# Saccharomyces cerevisiae LDB17, Protein LDB17

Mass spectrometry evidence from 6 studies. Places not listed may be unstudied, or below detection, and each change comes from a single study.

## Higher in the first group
- wild-type Saccharomyces cerevisiae cells grown in SCD medium; tunicamycin (4 h) vs untreated: quantified only in WT tunicamycin 4 h (n=4)
- clarified lysate of Saccharomyces cerevisiae BY4742 cells from log-phase culture; desiccated and rehydrated soluble fraction vs total lysate: 2-fold (n=3)

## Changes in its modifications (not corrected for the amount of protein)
- S435 phosphorylation (Q12342): Saccharomyces cerevisiae wild-type cells grown in synthetic dextrose complete medium; nitrogen starvation vs exponential growth, wild type: 1.7-fold higher (n=6)
- S463 phosphorylation (Q12342): Saccharomyces cerevisiae BY4741 cells; starvation vs exponential growth: 3.2-fold higher (n=2)
- S466 phosphorylation (Q12342): Saccharomyces cerevisiae cells grown in synthetic dextrose complete medium; rapamycin for 1 h vs untreated, in npr1 deletion cells: 1.6-fold higher (n=3)
- S466 phosphorylation (Q12342): Saccharomyces cerevisiae cells grown in SD medium; 8 days of starvation vs exponential growth, both untreated: 2-fold lower (n=3)
- S466 phosphorylation (Q12342): Saccharomyces cerevisiae BY4741 cells; starvation vs exponential growth: 2.9-fold higher (n=2)